rpmB, Large ribosomal subunit protein bL28, Escherichia coli [P0A7M2]

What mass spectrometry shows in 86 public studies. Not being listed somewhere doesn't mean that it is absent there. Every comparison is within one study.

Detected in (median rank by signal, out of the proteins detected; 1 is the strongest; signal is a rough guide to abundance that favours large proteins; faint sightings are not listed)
cultured cells (Escherichia coli with Escherichia phage hildybeyeler); no. 33 of 2400 (1 study)
cultured cells (Escherichia coli with Escherichia virus T7); no. 88 of 2700 (1 study)
cultured cells (Escherichia coli with Eggerthella lenta); no. 110 of 1300 (1 study)
cultured cells; no. 130 of 1600 (68 studies, middle half 76 to 220)
cultured cells (Escherichia coli with Piromyces finnis); no. 190 of 1600 (1 study)
biofilm; no. 220 of 2100 (2 studies, 95 to 340)
adhered cells; no. 360 of 1000 (1 study)
SNU-C5 cells (Homo sapiens with Escherichia coli); no. 3800 of 9100 (1 study)

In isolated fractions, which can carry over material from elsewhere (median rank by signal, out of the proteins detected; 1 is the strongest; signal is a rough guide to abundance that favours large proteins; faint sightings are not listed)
cultured cells, soluble fraction; no. 11 of 2100 (1 study)
cultured cells, 50S ribosomal particles; no. 26 of 860 (1 study)
cultured cells, extracellular vesicles; no. 24 of 660 (2 studies, 12 to 35)
cultured cells, 50S ribosomal subunits; no. 27 of 560 (1 study)
cultured cells, ribosomes; no. 28 of 460 (2 studies, 24 to 31)
cultured cells, soluble high molecular weight fraction; no. 65 of 1800 (1 study)
cultured cells, insoluble fraction; no. 66 of 1900 (3 studies, 48 to 120)
cultured cells, membrane vesicles, gradient fraction 10; no. 80 of 1100 (1 study)
cultured cells, 40S particles; no. 86 of 1000 (1 study)
cultured cells, membrane vesicles, gradient fraction 6; no. 120 of 2000 (1 study)
cultured cells, membrane vesicles, gradient fraction 8; no. 130 of 2000 (1 study)
cultured cells, membrane vesicles, gradient fraction 11; no. 130 of 1900 (1 study)
cultured cells, membrane vesicles; no. 120 of 1500 (1 study)
cultured cells, membrane vesicles, gradient fraction 7; no. 150 of 2000 (1 study)
cultured cells, membrane vesicles, gradient fraction 5; no. 180 of 2000 (1 study)
cultured cells, OOPS interphase; no. 130 of 1100 (1 study)
colony biofilm, outer membrane and extracellular matrix; no. 100 of 610 (1 study)
cultured cells, Tris/SDS-soluble fraction; no. 110 of 650 (1 study)
cultured cells, membranes; no. 190 of 1600 (2 studies, 190 to 200)
cultured cells, protein aggregates; no. 280 of 2400 (1 study)
cultured cells, membrane vesicles, gradient fraction 4; no. 300 of 2000 (1 study)

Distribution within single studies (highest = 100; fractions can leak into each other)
fractions of cultured cells: membrane vesicles, gradient fraction 10 100, membrane vesicles, gradient fraction 8 92, membrane vesicles, gradient fraction 6 91, membrane vesicles, gradient fraction 11 89, down to membrane vesicles, gradient fraction 3 19

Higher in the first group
soft HA gel (44 Pa) vs stiffer HA gel (2 kPa) — Escherichia coli K-12 cells adhered for 3 h to hyaluronic acid hydrogels — 3.1-fold (n=3)
90 min outgrowth vs stationary phase (0 min) — Escherichia coli K-12 cells growing in LB — 4.8-fold (n=2)
lyophilized vs flash-frozen cell pellets before bead-beating — cultured Escherichia coli K-12 MG1655 cells grown in LB broth — 3-fold (n=5)
EPEC-0 infection (2 h) vs uninfected — human SNU-C5 colorectal cancer cells — 8.7-fold (n=2)
EPEC-2 infection (2 h) vs uninfected — human SNU-C5 colorectal cancer cells — 36-fold (n=2)
EPEC-1 TirAA infection (2 h) vs uninfected — human SNU-C5 colorectal cancer cells — 54-fold (n=2)

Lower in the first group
periplasmic hGH production (DsbA signal peptide) vs empty vector — Escherichia coli W3110 Δrha cells carrying a rhamnose-inducible expression vector, grown in LB — 2.1-fold (n=3)
carbon starvation (4 h in M9 salts without carbon) vs exponential growth in LB — Escherichia coli K-12 cultures grown in LB — 2.6-fold (n=2)
40S particles vs 50S particles, both in rneΔMTS strain — 40S particles from sucrose gradients of Escherichia coli K-12 cells vs 50S ribosomal particles from sucrose gradients of Escherichia coli K-12 cells — 15-fold (n=4)
early stationary phase vs exponential phase — Escherichia coli K-12 DH5α cells grown in M9LB medium — 1.4-fold (n=3)
early stationary phase vs exponential phase — OOPS interphase (protein-RNA adducts) from UV-cross-linked Escherichia coli K-12 DH5α cells grown in M9LB medium — 1.6-fold (n=3)
K4M* strain vs K4e parental strain, during mevalonate production — engineered formatotrophic Escherichia coli K4 strains carrying the mevalonate pathway plasmid — 1.5-fold (n=4)
evolved K4Me2 vs K4e parental strain, during mevalonate production — engineered formatotrophic Escherichia coli K4 strains carrying the mevalonate pathway plasmid — 1.8-fold (n=4)
K4M* strain vs K4e parental strain — engineered formatotrophic Escherichia coli K4 strains — 2.3-fold (n=3)
evolved K4Me1 vs K4e parental strain — engineered formatotrophic Escherichia coli K4 strains — 1.7-fold (n=3)
evolved K4Me2 vs K4e parental strain — engineered formatotrophic Escherichia coli K4 strains — 2.5-fold (n=3)
Resc4 expression vs natural metC expression — soluble fraction of E. coli delta metC cells grown in minimal medium to stationary phase — 1.5-fold (n=3)

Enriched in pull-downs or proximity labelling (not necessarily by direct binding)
RpoB-SPA pull-down vs untagged K12 mock pull-down — anti-FLAG pull-downs from Escherichia coli K12 lysate with TEV elution — 2.7-fold (n=3, technical repeats)
RpoC-3xFLAG pull-down vs no-FLAG control pull-down — anti-FLAG pull-downs from formaldehyde-crosslinked Escherichia coli MG1655 cultures — 2.6-fold (n=3)

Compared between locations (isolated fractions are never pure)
outer membrane vesicles vs parent whole bacteria — Escherichia coli cultured cells — 24-fold higher (n=3)